Proteins in formalin-fixed paraffin-embedded human colorectal carcinoma tissue (MSI-H and MSS tumours combined) (1 to 222 of 2664)

Surgical specimens of colorectal carcinoma were archived as formalin-fixed, paraffin-embedded blocks. Sections were macro-dissected so that at least half the material was tumour cells. Proteins were then extracted by mineral-oil deparaffinisation followed by heating under pressure in SDS buffer. The cohort mixes microsatellite-unstable (MSI-H) tumours, which lack DNA mismatch repair and carry many mutations, with microsatellite-stable (MSS) tumours.

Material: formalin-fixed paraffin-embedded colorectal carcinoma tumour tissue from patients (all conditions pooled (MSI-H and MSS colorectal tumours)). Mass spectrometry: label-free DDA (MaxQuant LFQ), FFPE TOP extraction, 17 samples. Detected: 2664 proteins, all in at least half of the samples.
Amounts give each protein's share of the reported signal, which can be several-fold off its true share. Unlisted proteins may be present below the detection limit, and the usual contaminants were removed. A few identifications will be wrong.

Albumin (ALB) [P02768]; 38000 ppm
Actin, gamma-enteric smooth muscle (ACTG2) [P63267]; 35000 ppm
Hemoglobin subunit beta (HBB) [P68871]; 25000 ppm
Histone H4 (H4C1) [P62805]; 23000 ppm
Vimentin (VIM) [P08670]; 20000 ppm
Histone H2B type 1-H (H2BC9/H2BC18/H2BC14/…) [Q93079]; 17000 ppm
Actin, cytoplasmic 1 (ACTB) [P60709]; 15000 ppm
Hemoglobin subunit alpha (HBA1) [P69905]; 14000 ppm
Keratin, type II cytoskeletal 8 (KRT8) [P05787]; 14000 ppm
Histone H2A type 2-C (H2AC20/H2AC18/H2AC14/…) [Q16777]; 13000 ppm
Filamin-A (FLNA) [P21333]; 12000 ppm
Neutrophil defensin 3 (DEFA3/DEFA1) [P59666]; 11000 ppm
Collagen alpha-3(VI) chain (COL6A3) [P12111]; 9800 ppm
Keratin, type I cytoskeletal 19 (KRT19) [P08727]; 9600 ppm
Histone H3.3 (H3-3A) [P84243]; 9600 ppm
Glyceraldehyde-3-phosphate dehydrogenase (GAPDH) [P04406]; 8700 ppm
Putative elongation factor 1-alpha-like 3 (EEF1A1P5/EEF1A1) [Q5VTE0]; 7800 ppm
Pyruvate kinase PKM (PKM) [P14618]; 7000 ppm
Keratin, type I cytoskeletal 18 (KRT18) [P05783]; 7000 ppm
Desmin (DES) [P17661]; 6700 ppm
Transgelin (TAGLN) [Q01995]; 6600 ppm
Alpha-enolase (ENO1) [P06733]; 6100 ppm
Fibronectin (FN1) [P02751]; 6100 ppm
Annexin A2 (ANXA2/ANXA2P2) [P07355]; 5500 ppm
Tubulin alpha-4A chain (TUBA4A) [P68366]; 5500 ppm
Plectin (PLEC) [Q15149]; 5200 ppm
Protein S100-A6 (S100A6) [P06703]; 5200 ppm
14-3-3 protein zeta/delta (YWHAZ) [P63104]; 5100 ppm
Prelamin-A/C (LMNA) [P02545]; 4900 ppm
Heat shock cognate 71 kDa protein (HSPA8) [P11142]; 4800 ppm
Fibrillin-1 (FBN1) [P35555]; 4500 ppm
Fructose-bisphosphate aldolase A (ALDOA) [P04075]; 4400 ppm
Triosephosphate isomerase (TPI1) [P60174]; 4300 ppm
Phosphoglycerate kinase 1 (PGK1) [P00558]; 4200 ppm
Heat shock protein HSP 90-alpha (HSP90AA1) [P07900]; 4200 ppm
Alpha-actinin-4 (ACTN4) [O43707]; 4200 ppm
60 kDa heat shock protein, mitochondrial (HSPD1) [P10809]; 4100 ppm
Tropomyosin alpha-4 chain (TPM4) [P67936]; 4100 ppm
Elongation factor 2 (EEF2) [P13639]; 4000 ppm
Immunoglobulin gamma-1 heavy chain (IGHG1) [P0DOX5]; 4000 ppm
Heterogeneous nuclear ribonucleoproteins A2/B1 (HNRNPA2B1) [P22626]; 3900 ppm
Ubiquitin-ribosomal protein eS31 fusion protein (RPS27A/UBB/UBC) [P62979]; 3800 ppm
L-lactate dehydrogenase A chain (LDHA) [P00338]; 3700 ppm
Histone H1.2 (H1-2) [P16403]; 3700 ppm
Vinculin (VCL) [P18206]; 3500 ppm
Serotransferrin (TF) [P02787]; 3400 ppm
Fibrinogen beta chain (FGB) [P02675]; 3300 ppm
Tubulin beta-4B chain (TUBB4B) [P68371]; 3300 ppm
ATP synthase F(1) complex subunit alpha, mitochondrial (ATP5F1A) [P25705]; 3300 ppm
ADP/ATP translocase 3 (SLC25A6) [P12236]; 3200 ppm
Myosin-9 (MYH9) [P35579]; 3200 ppm
Talin-1 (TLN1) [Q9Y490]; 3100 ppm
Profilin-1 (PFN1) [P07737]; 3100 ppm
Protein S100-A8 (S100A8) [P05109]; 3000 ppm
S-adenosylhomocysteine hydrolase-like protein 1 (AHCYL1) [O43865]; 3000 ppm
Endoplasmin (HSP90B1) [P14625]; 2900 ppm
Malate dehydrogenase, mitochondrial (MDH2) [P40926]; 2800 ppm
Basement membrane-specific heparan sulfate proteoglycan core protein (HSPG2) [P98160]; 2800 ppm
Heat shock protein HSP 90-beta (HSP90AB1) [P08238]; 2800 ppm
Peroxiredoxin-1 (PRDX1) [Q06830]; 2800 ppm
Collagen alpha-1(VI) chain (COL6A1) [P12109]; 2700 ppm
ATP synthase F(1) complex subunit beta, mitochondrial (ATP5F1B) [P06576]; 2700 ppm
Protein S100-A9 (S100A9) [P06702]; 2600 ppm
Collagen alpha-2(I) chain (COL1A2) [P08123]; 2600 ppm
Lactotransferrin (LTF) [P02788]; 2600 ppm
Collagen alpha-2(VI) chain (COL6A2) [P12110]; 2600 ppm
Cofilin-1 (CFL1) [P23528]; 2500 ppm
Gelsolin (GSN) [P06396]; 2500 ppm
Peptidyl-prolyl cis-trans isomerase A (PPIA) [P62937]; 2500 ppm
Tubulin alpha-1A chain (TUBA1A/TUBA3E) [Q71U36]; 2400 ppm
Heat shock protein beta-1 (HSPB1) [P04792]; 2400 ppm
Collagen alpha-1(I) chain (COL1A1) [P02452]; 2400 ppm
Endoplasmic reticulum chaperone BiP (HSPA5) [P11021]; 2300 ppm
Tenascin (TNC) [P24821]; 2300 ppm
Annexin A5 (ANXA5) [P08758]; 2300 ppm
Clathrin heavy chain 1 (CLTC) [Q00610]; 2200 ppm
Protein disulfide-isomerase A3 (PDIA3) [P30101]; 2200 ppm
Immunoglobulin kappa light chain (P0DOX7); 2100 ppm
Alpha-1-antitrypsin (SERPINA1) [P01009]; 2100 ppm
Galectin-1 (LGALS1) [P09382]; 2100 ppm
Transgelin-2 (TAGLN2) [P37802]; 2100 ppm
Fibrinogen alpha chain (FGA) [P02671]; 2100 ppm
Fibrinogen gamma chain (FGG) [P02679]; 2100 ppm
Complement C3 (C3) [P01024]; 2000 ppm
Protein disulfide-isomerase (P4HB) [P07237]; 2000 ppm
Transforming growth factor-beta-induced protein ig-h3 (TGFBI) [Q15582]; 2000 ppm
Heterogeneous nuclear ribonucleoprotein M (HNRNPM) [P52272]; 2000 ppm
Heterogeneous nuclear ribonucleoprotein K (HNRNPK) [P61978]; 1900 ppm
Immunoglobulin heavy constant alpha 1 (IGHA1) [P01876]; 1900 ppm
Small ribosomal subunit protein uS3 (RPS3) [P23396]; 1900 ppm
Cathepsin G (CTSG) [P08311]; 1900 ppm
Major vault protein (MVP) [Q14764]; 1800 ppm
Myosin light polypeptide 6 (MYL6) [P60660]; 1700 ppm
Galectin-3 (LGALS3) [P17931]; 1700 ppm
Galectin-4 (LGALS4) [P56470]; 1700 ppm
Apolipoprotein A-I (APOA1) [P02647]; 1700 ppm
Alpha-actinin-1 (ACTN1) [P12814]; 1700 ppm
Transketolase (TKT) [P29401]; 1700 ppm
Glutathione S-transferase P (GSTP1) [P09211]; 1700 ppm
Small ribosomal subunit protein eS4, X isoform (RPS4X) [P62701]; 1600 ppm
Small ribosomal subunit protein uS5 (RPS2) [P15880]; 1600 ppm
Heat shock 70 kDa protein 1B (HSPA1B/HSPA1A) [P0DMV9]; 1600 ppm
Moesin (MSN) [P26038]; 1600 ppm
Myosin-11 (MYH11) [P35749]; 1600 ppm
Glucose-6-phosphate isomerase (GPI) [P06744]; 1600 ppm
Caldesmon (CALD1) [Q05682]; 1600 ppm
Cysteine and glycine-rich protein 1 (CSRP1) [P21291]; 1500 ppm
Nucleolin (NCL) [P19338]; 1500 ppm
Transitional endoplasmic reticulum ATPase (VCP) [P55072]; 1500 ppm
Ubiquitin-like modifier-activating enzyme 1 (UBA1) [P22314]; 1500 ppm
Heterogeneous nuclear ribonucleoprotein U (HNRNPU) [Q00839]; 1500 ppm
Annexin A6 (ANXA6) [P08133]; 1500 ppm
Sodium/potassium-transporting ATPase subunit alpha-1 (ATP1A1) [P05023]; 1500 ppm
Myeloperoxidase (MPO) [P05164]; 1500 ppm
Isocitrate dehydrogenase [NADP], mitochondrial (IDH2) [P48735]; 1500 ppm
Plastin-2 (LCP1) [P13796]; 1500 ppm
Stress-70 protein, mitochondrial (HSPA9) [P38646]; 1400 ppm
Haptoglobin (HP/HPR) [P00738]; 1400 ppm
Nucleophosmin (NPM1) [P06748]; 1400 ppm
Small ribosomal subunit protein uS9 (RPS16) [P62249]; 1400 ppm
Calponin-1 (CNN1) [P51911]; 1400 ppm
Protein S100-A11 (S100A11) [P31949]; 1400 ppm
Large ribosomal subunit protein uL30 (RPL7) [P18124]; 1400 ppm
Ras GTPase-activating-like protein IQGAP1 (IQGAP1) [P46940]; 1400 ppm
Annexin A1 (ANXA1) [P04083]; 1400 ppm
Small ribosomal subunit protein uS4 (RPS9) [P46781]; 1400 ppm
Chloride intracellular channel protein 1 (CLIC1) [O00299]; 1400 ppm
Heterogeneous nuclear ribonucleoprotein A1 (HNRNPA1/HNRNPA1L2) [P09651]; 1400 ppm
Heterogeneous nuclear ribonucleoproteins C1/C2 (HNRNPC/HNRNPCL4/HNRNPCL1/…) [P07910]; 1300 ppm
Anterior gradient protein 2 homolog (AGR2) [O95994]; 1300 ppm
Filamin-B (FLNB) [O75369]; 1300 ppm
DNA-dependent protein kinase catalytic subunit (PRKDC) [P78527]; 1300 ppm
Nucleoside diphosphate kinase B (NME2) [P22392]; 1300 ppm
Elongation factor Tu, mitochondrial (TUFM) [P49411]; 1300 ppm
Small ribosomal subunit protein uS2 (RPSA) [P08865]; 1300 ppm
Cytoplasmic dynein 1 heavy chain 1 (DYNC1H1) [Q14204]; 1300 ppm
Eukaryotic initiation factor 4A-I (EIF4A1) [P60842]; 1300 ppm
Thioredoxin (TXN) [P10599]; 1300 ppm
Neuroblast differentiation-associated protein AHNAK (AHNAK) [Q09666]; 1300 ppm
Calmodulin-3 (CALM3/CALM2/CALM1) [P0DP25]; 1300 ppm
Neutral alpha-glucosidase AB (GANAB) [Q14697]; 1300 ppm
Cathepsin D (CTSD) [P07339]; 1300 ppm
Large ribosomal subunit protein eL6 (RPL6) [Q02878]; 1300 ppm
Neutrophil elastase (ELANE) [P08246]; 1200 ppm
Peroxiredoxin-6 (PRDX6) [P30041]; 1200 ppm
Peroxiredoxin-4 (PRDX4) [Q13162]; 1200 ppm
Tubulin beta chain (TUBB) [P07437]; 1200 ppm
Large ribosomal subunit protein uL4 (RPL4) [P36578]; 1200 ppm
Adenylyl cyclase-associated protein 1 (CAP1) [Q01518]; 1200 ppm
Histone H1.5 (H1-5) [P16401]; 1200 ppm
Protein disulfide-isomerase A4 (PDIA4) [P13667]; 1200 ppm
Spectrin alpha chain, non-erythrocytic 1 (SPTAN1) [Q13813]; 1200 ppm
Coronin-1A (CORO1A) [P31146]; 1100 ppm
Elongation factor 1-gamma (EEF1G) [P26641]; 1100 ppm
EMILIN-1 (EMILIN1) [Q9Y6C2]; 1100 ppm
Large ribosomal subunit protein uL2 (RPL8) [P62917]; 1100 ppm
Peroxiredoxin-2 (PRDX2) [P32119]; 1100 ppm
T-complex protein 1 subunit gamma (CCT3) [P49368]; 1100 ppm
Small ribosomal subunit protein uS17 (RPS11) [P62280]; 1100 ppm
Periostin (POSTN) [Q15063]; 1100 ppm
Small ribosomal subunit protein eS1 (RPS3A) [P61247]; 1100 ppm
Small ribosomal subunit protein RACK1 (RACK1) [P63244]; 1100 ppm
Rab GDP dissociation inhibitor beta (GDI2) [P50395]; 1100 ppm
Large ribosomal subunit protein eL8 (RPL7A) [P62424]; 1100 ppm
Immunoglobulin lambda-1 light chain (IGLL5/IGLC1) [P0DOX8]; 1100 ppm
14-3-3 protein epsilon (YWHAE) [P62258]; 1100 ppm
Glutamate dehydrogenase 1, mitochondrial (GLUD1/GLUD2) [P00367]; 1100 ppm
Annexin A4 (ANXA4) [P09525]; 1000 ppm
WD repeat-containing protein 1 (WDR1) [O75083]; 1000 ppm
Leucine-rich PPR motif-containing protein, mitochondrial (LRPPRC) [P42704]; 1000 ppm
Spectrin beta chain, non-erythrocytic 1 (SPTBN1) [Q01082]; 1000 ppm
L-lactate dehydrogenase B chain (LDHB) [P07195]; 1000 ppm
POTE ankyrin domain family member J (POTEJ) [P0CG39]; 1000 ppm, found in 16 of 17
Calnexin (CANX) [P27824]; 1000 ppm
Peptidyl-prolyl cis-trans isomerase B (PPIB) [P23284]; 1000 ppm
Leukocyte elastase inhibitor (SERPINB1) [P30740]; 990 ppm
Splicing factor, proline- and glutamine-rich (SFPQ) [P23246]; 980 ppm
Prohibitin 1 (PHB1) [P35232]; 980 ppm
Prohibitin-2 (PHB2) [Q99623]; 980 ppm
GTP-binding nuclear protein Ran (RAN) [P62826]; 970 ppm
Large ribosomal subunit protein uL3 (RPL3) [P39023]; 970 ppm
Small ribosomal subunit protein uS15 (RPS13) [P62277]; 970 ppm
Superoxide dismutase [Mn], mitochondrial (SOD2) [P04179]; 960 ppm
Small ribosomal subunit protein uS7 (RPS5) [P46782]; 960 ppm
Large ribosomal subunit protein eL15 (RPL15) [P61313]; 960 ppm
Dolichyl-diphosphooligosaccharide--protein glycosyltransferase subunit 1 (RPN1) [P04843]; 960 ppm
Calreticulin (CALR) [P27797]; 950 ppm
Ras-related protein Rab-1A (RAB1A) [P62820]; 950 ppm
Immunoglobulin heavy constant gamma 2 (IGHG2) [P01859]; 930 ppm
Collagen alpha-1(XII) chain (COL12A1) [Q99715]; 930 ppm
Protein disulfide-isomerase A6 (PDIA6) [Q15084]; 930 ppm
T-complex protein 1 subunit theta (CCT8) [P50990]; 930 ppm
Tropomyosin alpha-1 chain (TPM1) [P09493]; 920 ppm
Transaldolase (TALDO1) [P37837]; 910 ppm
Filamin-C (FLNC) [Q14315]; 910 ppm
Small ribosomal subunit protein uS10 (RPS20) [P60866]; 890 ppm
Large ribosomal subunit protein uL10 (RPLP0/RPLP0P6) [P05388]; 890 ppm
Actin-related protein 3 (ACTR3) [P61158]; 890 ppm
Peroxiredoxin-5, mitochondrial (PRDX5) [P30044]; 870 ppm
Small ribosomal subunit protein eS19 (RPS19) [P39019]; 870 ppm
Glycogen phosphorylase, brain form (PYGB) [P11216]; 860 ppm
ATP-dependent RNA helicase A (DHX9) [Q08211]; 850 ppm
Probable ATP-dependent RNA helicase DDX5 (DDX5) [P17844]; 840 ppm
10 kDa heat shock protein, mitochondrial (HSPE1) [P61604]; 840 ppm
Serpin H1 (SERPINH1) [P50454]; 840 ppm
High mobility group protein B1 (HMGB1/HMGB1P1) [P09429]; 830 ppm
RNA-binding motif protein, X chromosome (RBMX) [P38159]; 830 ppm
Lipopolysaccharide-responsive and beige-like anchor protein (LRBA) [P50851]; 810 ppm
Myosin-14 (MYH14) [Q7Z406]; 810 ppm
Small ribosomal subunit protein uS13 (RPS18) [P62269]; 800 ppm
T-complex protein 1 subunit alpha (TCP1) [P17987]; 800 ppm
Phosphatidylethanolamine-binding protein 1 (PEBP1) [P30086]; 800 ppm
Protein-glutamine gamma-glutamyltransferase 2 (TGM2) [P21980]; 790 ppm
Aldehyde dehydrogenase, mitochondrial (ALDH2) [P05091]; 790 ppm
Staphylococcal nuclease domain-containing protein 1 (SND1) [Q7KZF4]; 790 ppm
Large ribosomal subunit protein uL11 (RPL12) [P30050]; 790 ppm
Trifunctional enzyme subunit alpha, mitochondrial (HADHA) [P40939]; 790 ppm
14-3-3 protein sigma (SFN) [P31947]; 780 ppm
Polymeric immunoglobulin receptor (PIGR) [P01833]; 780 ppm
Large ribosomal subunit protein eL13 (RPL13) [P26373]; 780 ppm
Guanine nucleotide-binding protein G(I)/G(S)/G(T) subunit beta-2 (GNB2) [P62879]; 780 ppm
Ribonuclease inhibitor (RNH1) [P13489]; 780 ppm

Along with the epithelial keratins 8, 18 and 19, the most abundant proteins include plasma and blood components (albumin, haemoglobin, transferrin, fibrinogen) and neutrophil defensins. Smooth-muscle proteins from the bowel wall (enteric gamma-actin, desmin, transgelin) and stromal matrix proteins (collagen VI, fibronectin, fibrillin-1) also rank high. The list therefore reflects whole tumour tissue with its blood, stroma and muscle, not tumour cells alone. Values are each protein's share of the total measured intensity, not absolute amounts.